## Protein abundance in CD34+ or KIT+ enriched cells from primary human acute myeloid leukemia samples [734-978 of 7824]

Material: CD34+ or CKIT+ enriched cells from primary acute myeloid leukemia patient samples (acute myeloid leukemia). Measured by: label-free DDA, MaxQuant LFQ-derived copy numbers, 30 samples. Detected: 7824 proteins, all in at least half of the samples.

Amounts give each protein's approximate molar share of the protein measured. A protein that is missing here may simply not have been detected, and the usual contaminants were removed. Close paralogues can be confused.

| gene name | protein id | name | share (ppm) |
| --- | --- | --- | --- |
| NDUFC2 | O95298 | NADH dehydrogenase [ubiquinone] 1 subunit C2 | 20 |
| DAP | P51397 | Death-associated protein 1 | 20 |
| AIP | O00170 | AH receptor-interacting protein | 20 |
| CTSG | P08311 | Cathepsin G | 20 |
| SLC35A4 | L0R6Q1 | SLC35A4 upstream open reading frame protein | 20 |
| RSU1 | Q15404 | Ras suppressor protein 1 | 20 |
| STOML2 | Q9UJZ1 | Stomatin-like protein 2, mitochondrial | 20 |
| LYPLA1 | O75608 | Acyl-protein thioesterase 1 | 20 |
| CISD2 | Q8N5K1 | CDGSH iron-sulfur domain-containing protein 2 | 20 |
| PPP2CB | P62714 | Serine/threonine-protein phosphatase 2A catalytic subunit beta isoform | 20 |
| DPP7 | Q9UHL4 | Dipeptidyl peptidase 2 | 20 |
| ST13P4 | Q8IZP2 | Putative protein FAM10A4 | 20 |
| AKR1B1 | P15121 | Aldo-keto reductase family 1 member B1 | 20 |
| NDUFB6 | O95139 | NADH dehydrogenase [ubiquinone] 1 beta subcomplex subunit 6 | 20 |
| HMGB3 | O15347 | High mobility group protein B3 | 20 |
| NDUFB1 | O75438 | NADH dehydrogenase [ubiquinone] 1 beta subcomplex subunit 1 | 20 |
| DDX3X | O00571 | ATP-dependent RNA helicase DDX3X | 20 |
| PRMT1 | Q99873 | Protein arginine N-methyltransferase 1 | 20 |
| HSD17B11 | Q8NBQ5 | Estradiol 17-beta-dehydrogenase 11 | 20 |
| NDUFA2 | O43678 | NADH dehydrogenase [ubiquinone] 1 alpha subcomplex subunit 2 | 20 |
| G3BP1 | Q13283 | Ras GTPase-activating protein-binding protein 1 | 20 |
| HSD17B4 | P51659 | Peroxisomal multifunctional enzyme type 2 | 20 |
| PAK2 | Q13177 | Serine/threonine-protein kinase PAK 2 | 20 |
| RARS1 | P54136 | Arginine--tRNA ligase, cytoplasmic | 19 |
| SYPL1 | Q16563 | Synaptophysin-like protein 1 | 19 |
| AIFM1 | O95831 | Apoptosis-inducing factor 1, mitochondrial | 19 |
| BAX | Q07812 | Apoptosis regulator BAX | 19 |
| HYOU1 | Q9Y4L1 | Hypoxia up-regulated protein 1 | 19 |
| RNASEH2A | O75792 | Ribonuclease H2 subunit A | 19 |
| MAGOH | P61326 | Protein mago nashi homolog | 19 |
| PCNP | Q8WW12 | PEST proteolytic signal-containing nuclear protein | 19 |
| HLA-B | P01889 | HLA class I histocompatibility antigen, B alpha chain | 19 |
| VPS26A | O75436 | Vacuolar protein sorting-associated protein 26A | 19 |
| NARS1 | O43776 | Asparagine--tRNA ligase, cytoplasmic | 19 |
| IFI16 | Q16666 | Gamma-interferon-inducible protein 16 | 19 |
| EIF3L | Q9Y262 | Eukaryotic translation initiation factor 3 subunit L | 19 |
| NHERF1 | O14745 | Na(+)/H(+) exchange regulatory cofactor NHE-RF1 | 19 |
| PGM1 | P36871 | Phosphoglucomutase-1 | 19 |
| VPS29 | Q9UBQ0 | Vacuolar protein sorting-associated protein 29 | 19 |
| EFTUD2 | Q15029 | 116 kDa U5 small nuclear ribonucleoprotein component | 19 |
| TCEA1 | P23193 | Transcription elongation factor A protein 1 | 19 |
| NIPSNAP3A | Q9UFN0 | Protein NipSnap homolog 3A | 19 |
| RBM14 | Q96PK6 | RNA-binding protein 14 | 19 |
| PDCD5 | O14737 | Programmed cell death protein 5 | 19 |
| ARPP19 | P56211 | cAMP-regulated phosphoprotein 19 | 19 |
| PLEK | P08567 | Pleckstrin | 19 |
| EIF3F | O00303 | Eukaryotic translation initiation factor 3 subunit F | 19 |
| NAXE | Q8NCW5 | NAD(P)H-hydrate epimerase | 19 |
| MESD | Q14696 | LRP chaperone MESD | 19 |
| NUCB2 | P80303 | Nucleobindin-2 | 19 |
| KARS1 | Q15046 | Lysine--tRNA ligase | 19 |
| PSMB8 | P28062 | Proteasome subunit beta type-8 | 18 |
| PSMC4 | P43686 | 26S proteasome regulatory subunit 6B | 18 |
| HEBP2 | Q9Y5Z4 | Heme-binding protein 2 | 18 |
| CCAR2 | Q8N163 | Cell cycle and apoptosis regulator protein 2 | 18 |
| PSMB4 | P28070 | Proteasome subunit beta type-4 | 18 |
| SSR1 | P43307 | Translocon-associated protein subunit alpha | 18 |
| JPT2 | Q9H910 | Jupiter microtubule associated homolog 2 | 18 |
| PSMB10 | P40306 | Proteasome subunit beta type-10 | 18 |
| GET3 | O43681 | ATPase GET3 | 18 |
| PSMC1 | P62191 | 26S proteasome regulatory subunit 4 | 18 |
| NDUFA7 | O95182 | NADH dehydrogenase [ubiquinone] 1 alpha subcomplex subunit 7 | 18 |
| VPS35 | Q96QK1 | Vacuolar protein sorting-associated protein 35 | 18 |
| ME2 | P23368 | NAD-dependent malic enzyme, mitochondrial | 18 |
| USP14 | P54578 | Ubiquitin carboxyl-terminal hydrolase 14 | 18 |
| HNRNPUL1 | Q9BUJ2 | Heterogeneous nuclear ribonucleoprotein U-like protein 1 | 18 |
| VAPB | O95292 | Vesicle-associated membrane protein-associated protein B/C | 18 |
| PSMC5 | P62195 | 26S proteasome regulatory subunit 8 | 18 |
| RCN1 | Q15293 | Reticulocalbin-1 | 18 |
| ATP6V1E1 | P36543 | V-type proton ATPase subunit E 1 | 18 |
| ALDH9A1 | P49189 | 4-trimethylaminobutyraldehyde dehydrogenase | 18 |
| CMPK1 | P30085 | UMP-CMP kinase | 18 |
| XPO1 | O14980 | Exportin-1 | 18 |
| EIF4E | P06730 | Eukaryotic translation initiation factor 4E | 18 |
| RAD23B | P54727 | UV excision repair protein RAD23 homolog B | 18 |
| STRAP | Q9Y3F4 | Serine-threonine kinase receptor-associated protein | 18 |
| FKBP2 | P26885 | Peptidyl-prolyl cis-trans isomerase FKBP2 | 18 |
| UQCR10 | Q9UDW1 | Cytochrome b-c1 complex subunit 9 | 18 |
| SF3B1 | O75533 | Splicing factor 3B subunit 1 | 18 |
| PDAP1 | Q13442 | 28 kDa heat- and acid-stable phosphoprotein | 18 |
| EIF3A | Q14152 | Eukaryotic translation initiation factor 3 subunit A | 18 |
| TARS1 | P26639 | Threonine--tRNA ligase 1, cytoplasmic | 18 |
| TMEM43 | Q9BTV4 | Transmembrane protein 43 | 18 |
| SF3A1 | Q15459 | Splicing factor 3A subunit 1 | 18 |
| PPIF | P30405 | Peptidyl-prolyl cis-trans isomerase F, mitochondrial | 18 |
| EIF3I | Q13347 | Eukaryotic translation initiation factor 3 subunit I | 18 |
| DNAJC9 | Q8WXX5 | DnaJ homolog subfamily C member 9 | 18 |
| LSP1 | P33241 | Lymphocyte-specific protein 1 | 17 |
| BID | P55957 | BH3-interacting domain death agonist | 17 |
| TMEM109 | Q9BVC6 | Voltage-gated monoatomic cation channel TMEM109 | 17 |
| CHCHD2 | Q9Y6H1 | Coiled-coil-helix-coiled-coil-helix domain-containing protein 2 | 17 |
| UFC1 | Q9Y3C8 | Ubiquitin-fold modifier-conjugating enzyme 1 | 17 |
| SUGT1 | Q9Y2Z0 | Protein SGT1 homolog | 17 |
| HEXB | P07686 | Beta-hexosaminidase subunit beta | 17 |
| NDUFS1 | P28331 | NADH-ubiquinone oxidoreductase 75 kDa subunit, mitochondrial | 17 |
| NAGK | Q9UJ70 | N-acetyl-D-glucosamine kinase | 17 |
| MYDGF | Q969H8 | Myeloid-derived growth factor | 17 |
| HARS1 | P12081 | Histidine--tRNA ligase, cytoplasmic | 17 |
| EZR | P15311 | Ezrin | 17 |
| MGST1 | P10620 | Microsomal glutathione S-transferase 1 | 17 |
| EIF3E | P60228 | Eukaryotic translation initiation factor 3 subunit E | 17 |
| ARCN1 | P48444 | Coatomer subunit delta | 17 |
| TOR1AIP1 | Q5JTV8 | Torsin-1A-interacting protein 1 | 17 |
| THRAP3 | Q9Y2W1 | Thyroid hormone receptor-associated protein 3 | 17 |
| GSR | P00390 | Glutathione reductase, mitochondrial | 17 |
| EIF3B | P55884 | Eukaryotic translation initiation factor 3 subunit B | 17 |
| RCC1 | P18754 | Regulator of chromosome condensation | 17 |
| ALDH6A1 | Q02252 | Methylmalonate-semialdehyde/malonate-semialdehyde dehydrogenase [acylating], mitochondrial | 17 |
| GCA | P28676 | Grancalcin | 17 |
| CYB5B | O43169 | Cytochrome b5 type B | 17 |
| BUB3 | O43684 | Mitotic checkpoint protein BUB3 | 17 |
| CASP1 | P29466 | Caspase-1 | 17 |
| MCM2 | P49736 | DNA replication licensing factor MCM2 | 17 |
| EIF2S3 | P41091 | Eukaryotic translation initiation factor 2 subunit 3 | 17 |
| PDCD10 | Q9BUL8 | Programmed cell death protein 10 | 17 |
| MAN2B1 | O00754 | Lysosomal alpha-mannosidase | 17 |
| AP1B1 | Q10567 | AP-1 complex subunit beta-1 | 17 |
| UBA2 | Q9UBT2 | SUMO-activating enzyme subunit 2 | 17 |
| SUCLG1 | P53597 | Succinate--CoA ligase [ADP/GDP-forming] subunit alpha, mitochondrial | 17 |
| LAMTOR3 | Q9UHA4 | Ragulator complex protein LAMTOR3 | 16 |
| SSRP1 | Q08945 | FACT complex subunit SSRP1 | 16 |
| TXNDC17 | Q9BRA2 | Thioredoxin domain-containing protein 17 | 16 |
| TOP1 | P11387 | DNA topoisomerase 1 | 16 |
| DAZAP1 | Q96EP5 | DAZ-associated protein 1 | 16 |
| CRKL | P46109 | Crk-like protein | 16 |
| CAND1 | Q86VP6 | Cullin-associated NEDD8-dissociated protein 1 | 16 |
| PRDX4 | Q13162 | Peroxiredoxin-4 | 16 |
| ERLIN2 | O94905 | Erlin-2 | 16 |
| SLC25A20 | O43772 | Mitochondrial carnitine/acylcarnitine carrier protein | 16 |
| LBR | Q14739 | Delta(14)-sterol reductase LBR | 16 |
| SORD | Q00796 | Sorbitol dehydrogenase | 16 |
| IQGAP2 | Q13576 | Ras GTPase-activating-like protein IQGAP2 | 16 |
| CYC1 | P08574 | Cytochrome c1, heme protein, mitochondrial | 16 |
| UCHL3 | P15374 | Ubiquitin carboxyl-terminal hydrolase isozyme L3 | 16 |
| PTPRC | P08575 | Receptor-type tyrosine-protein phosphatase C | 16 |
| SMAP | O00193 | Small acidic protein | 16 |
| CBFB | Q13951 | Core-binding factor subunit beta | 16 |
| SUCLG2 | Q96I99 | Succinate--CoA ligase [GDP-forming] subunit beta, mitochondrial | 16 |
| NDUFA12 | Q9UI09 | NADH dehydrogenase [ubiquinone] 1 alpha subcomplex subunit 12 | 16 |
| NUMA1 | Q14980 | Nuclear mitotic apparatus protein 1 | 16 |
| NDUFB4 | O95168 | NADH dehydrogenase [ubiquinone] 1 beta subcomplex subunit 4 | 16 |
| SRSF10 | O75494 | Serine/arginine-rich splicing factor 10 | 16 |
| NSF | P46459 | Vesicle-fusing ATPase | 16 |
| DNM1L | O00429 | Dynamin-1-like protein | 16 |
| PPP1R7 | Q15435 | Protein phosphatase 1 regulatory subunit 7 | 16 |
| SUPT16H | Q9Y5B9 | FACT complex subunit SPT16 | 16 |
| SRRT | Q9BXP5 | Serrate RNA effector molecule homolog | 16 |
| UBL5 | Q9BZL1 | Ubiquitin-like protein 5 | 16 |
| FARSB | Q9NSD9 | Phenylalanine--tRNA ligase beta subunit | 16 |
| ESYT2 | A0FGR8 | Extended synaptotagmin-2 | 16 |
| TBCB | Q99426 | Tubulin-folding cofactor B | 16 |
| RCSD1 | Q6JBY9 | CapZ-interacting protein | 16 |
| GNG2 | P59768 | Guanine nucleotide-binding protein G(I)/G(S)/G(O) subunit gamma-2 | 16 |
| MOB1B/MOB1A | Q7L9L4 | MOB kinase activator 1B | 16 |
| GTF2I | P78347 | General transcription factor II-I | 16 |
| COX17 | Q14061 | Cytochrome c oxidase copper chaperone | 16 |
| SNRNP200 | O75643 | U5 small nuclear ribonucleoprotein 200 kDa helicase | 16 |
| RAB3D | O95716 | Ras-related protein Rab-3D | 16 |
| PML | P29590 | Protein PML | 16 |
| SF3A3 | Q12874 | Splicing factor 3A subunit 3 | 16 |
| HK1 | P19367 | Hexokinase-1 | 16 |
| NDUFA8 | P51970 | NADH dehydrogenase [ubiquinone] 1 alpha subcomplex subunit 8 | 15 |
| CPNE1 | Q99829 | Copine-1 | 15 |
| AIF1 | P55008 | Allograft inflammatory factor 1 | 15 |
| THYN1 | Q9P016 | Thymocyte nuclear protein 1 | 15 |
| PSMD3 | O43242 | 26S proteasome non-ATPase regulatory subunit 3 | 15 |
| MAPK1 | P28482 | Mitogen-activated protein kinase 1 | 15 |
| RBM39 | Q14498 | RNA-binding protein 39 | 15 |
| PSMD7 | P51665 | 26S proteasome non-ATPase regulatory subunit 7 | 15 |
| NANS | Q9NR45 | N-acetylneuraminate-9-phosphate synthase | 15 |
| RAD23A | P54725 | UV excision repair protein RAD23 homolog A | 15 |
| SEC11A | P67812 | Signal peptidase complex catalytic subunit SEC11A | 15 |
| CTSC | P53634 | Dipeptidyl peptidase 1 | 15 |
| CSK | P41240 | Tyrosine-protein kinase CSK | 15 |
| DPP3 | Q9NY33 | Dipeptidyl peptidase 3 | 15 |
| ERAP1 | Q9NZ08 | Endoplasmic reticulum aminopeptidase 1 | 15 |
| FLNB | O75369 | Filamin-B | 15 |
| SCP2 | P22307 | Sterol carrier protein 2 | 15 |
| NUCKS1 | Q9H1E3 | Nuclear ubiquitous casein and cyclin-dependent kinase substrate 1 | 15 |
| SRSF6 | Q13247 | Serine/arginine-rich splicing factor 6 | 15 |
| LGALS9 | O00182 | Galectin-9 | 15 |
| PSME3 | P61289 | Proteasome activator complex subunit 3 | 15 |
| SUCLA2 | Q9P2R7 | Succinate--CoA ligase [ADP-forming] subunit beta, mitochondrial | 15 |
| RAB8A | P61006 | Ras-related protein Rab-8A | 15 |
| SNRPA | P09012 | U1 small nuclear ribonucleoprotein A | 15 |
| PTBP3 | O95758 | Polypyrimidine tract-binding protein 3 | 15 |
| CNPY3 | Q9BT09 | Protein canopy homolog 3 | 15 |
| EPRS1 | P07814 | Bifunctional glutamate/proline--tRNA ligase | 15 |
| DDB1 | Q16531 | DNA damage-binding protein 1 | 15 |
| MAPK14 | Q16539 | Mitogen-activated protein kinase 14 | 15 |
| FIS1 | Q9Y3D6 | Mitochondrial fission 1 protein | 15 |
| AKR7A2 | O43488 | Aflatoxin B1 aldehyde reductase member 2 | 15 |
| RPS15 | P62841 | Small ribosomal subunit protein uS19 | 15 |
| FAM162A | Q96A26 | Protein FAM162A | 15 |
| PRKAR1A | P10644 | cAMP-dependent protein kinase type I-alpha regulatory subunit | 15 |
| PPIH | O43447 | Peptidyl-prolyl cis-trans isomerase H | 15 |
| DDX21 | Q9NR30 | Nucleolar RNA helicase 2 | 15 |
| CLTB | P09497 | Clathrin light chain B | 15 |
| SNRPC | P09234 | U1 small nuclear ribonucleoprotein C | 15 |
| PYGL | P06737 | Glycogen phosphorylase, liver form | 15 |
| TIMM8B | Q9Y5J9 | Mitochondrial import inner membrane translocase subunit Tim8 B | 15 |
| PSMD6 | Q15008 | 26S proteasome non-ATPase regulatory subunit 6 | 15 |
| NDUFB11 | Q9NX14 | NADH dehydrogenase [ubiquinone] 1 beta subcomplex subunit 11, mitochondrial | 15 |
| ELMO1 | Q92556 | Engulfment and cell motility protein 1 | 15 |
| SMARCC2 | Q8TAQ2 | SWI/SNF complex subunit SMARCC2 | 15 |
| RAB18 | Q9NP72 | Ras-related protein Rab-18 | 15 |
| DCPS | Q96C86 | m7GpppX diphosphatase | 15 |
| UROD | P06132 | Uroporphyrinogen decarboxylase | 15 |
| PSPC1 | Q8WXF1 | Paraspeckle component 1 | 14 |
| COX7A2L | O14548 | Cytochrome c oxidase subunit 7A2-like, mitochondrial | 14 |
| CDV3 | Q9UKY7 | Protein CDV3 homolog | 14 |
| MTA2 | O94776 | Metastasis-associated protein MTA2 | 14 |
| COPA | P53621 | Coatomer subunit alpha | 14 |
| CSRP1 | P21291 | Cysteine and glycine-rich protein 1 | 14 |
| TTLL12 | Q14166 | Tubulin--tyrosine ligase-like protein 12 | 14 |
| NOP10 | Q9NPE3 | H/ACA ribonucleoprotein complex subunit 3 | 14 |
| TXNDC12 | O95881 | Thioredoxin domain-containing protein 12 | 14 |
| ABCE1 | P61221 | ATP-binding cassette sub-family E member 1 | 14 |
| ATP2A2 | P16615 | Sarcoplasmic/endoplasmic reticulum calcium ATPase 2 | 14 |
| LUC7L | Q9NQ29 | Putative RNA-binding protein Luc7-like 1 | 14 |
| MAT2B | Q9NZL9 | Methionine adenosyltransferase 2 subunit beta | 14 |
| DDX6 | P26196 | Probable ATP-dependent RNA helicase DDX6 | 14 |
| ARPC5L | Q9BPX5 | Actin-related protein 2/3 complex subunit 5-like protein | 14 |
| GM2A | P17900 | Ganglioside GM2 activator | 14 |
| TXNRD1 | Q16881 | Thioredoxin reductase 1, cytoplasmic | 14 |
| DNAJA2 | O60884 | DnaJ homolog subfamily A member 2 | 14 |
| GSS | P48637 | Glutathione synthetase | 14 |
| MTCH2 | Q9Y6C9 | Mitochondrial carrier homolog 2 | 14 |
| ECHDC1 | Q9NTX5 | Ethylmalonyl-CoA decarboxylase | 14 |
| ARHGAP25 | P42331 | Rho GTPase-activating protein 25 | 14 |
| CORO1C | Q9ULV4 | Coronin-1C | 14 |
| OCIAD1 | Q9NX40 | OCIA domain-containing protein 1 | 14 |
| SFXN1 | Q9H9B4 | Sideroflexin-1 | 14 |
| NDUFB3 | O43676 | NADH dehydrogenase [ubiquinone] 1 beta subcomplex subunit 3 | 14 |
| MGST3 | O14880 | Glutathione S-transferase 3, mitochondrial | 14 |
| TARDBP | Q13148 | TAR DNA-binding protein 43 | 14 |
| RSL1D1 | O76021 | Ribosomal L1 domain-containing protein 1 | 14 |
| ADK | P55263 | Adenosine kinase | 14 |
| APEH | P13798 | Acylamino-acid-releasing enzyme | 14 |
| ATG3 | Q9NT62 | Ubiquitin-like-conjugating enzyme ATG3 | 14 |
| TOMM22 | Q9NS69 | Mitochondrial import receptor subunit TOM22 homolog | 14 |
| PSMD2 | Q13200 | 26S proteasome non-ATPase regulatory subunit 2 | 14 |
| PUF60 | Q9UHX1 | Poly(U)-binding-splicing factor PUF60 | 14 |
| GGCT | O75223 | Gamma-glutamylcyclotransferase | 14 |
| NDUFAB1 | O14561 | Acyl carrier protein, mitochondrial | 14 |